== garz (Gartenzwerg, isoform B) in Drosophila melanogaster ==

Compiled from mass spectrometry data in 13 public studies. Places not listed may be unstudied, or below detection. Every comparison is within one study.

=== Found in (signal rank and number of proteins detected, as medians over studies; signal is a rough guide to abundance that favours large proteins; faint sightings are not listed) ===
male accessory gland; rank 320 of 1500 (1 study)
S2R+ cells; rank 660 of 4200 (1 study)
embryo; rank 560 of 1600 (1 study)
testis; rank 1300 of 5700 (1 study)
midgut; rank 1000 of 1900 (2 studies, 870 to 1200)
prepupa; rank 2500 of 6900 (1 study)
head; rank 2800 of 5800 (2 studies, 2500 to 3100)
larva; rank 2600 of 5100 (2 studies, 2000 to 3300)

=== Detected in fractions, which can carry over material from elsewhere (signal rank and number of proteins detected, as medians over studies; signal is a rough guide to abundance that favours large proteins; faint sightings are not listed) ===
S2 cells, lipid droplets; rank 630 of 4100 (1 study)

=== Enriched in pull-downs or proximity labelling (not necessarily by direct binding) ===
NeutrAvidin pull-downs of biotinylated proteins from fat body of Drosophila melanogaster larvae 6 h after wing imaginal disc ablation | cytosolic V5-TurboID vs lacZ without TurboID | quantified only in cytosolic V5-TurboID (n=3)
NeutrAvidin pull-downs of biotinylated proteins from fat body of Drosophila melanogaster larvae 0 h after wing imaginal disc ablation | cytosolic V5-TurboID vs lacZ without TurboID | 11-fold (n=3)
NeutrAvidin pull-downs of biotinylated proteins from fat body of non-ablated Drosophila melanogaster larvae, sampled at the 0 h time point | cytosolic V5-TurboID vs lacZ without TurboID | quantified only in cytosolic V5-TurboID (n=3)
streptavidin pull-downs of biotinylated proteins from flies with pan-neuronal expression of TurboID-Rab2 | active TurboID-Rab2 Q65L vs inactive TurboID-Rab2 S20N | 19-fold (n=4)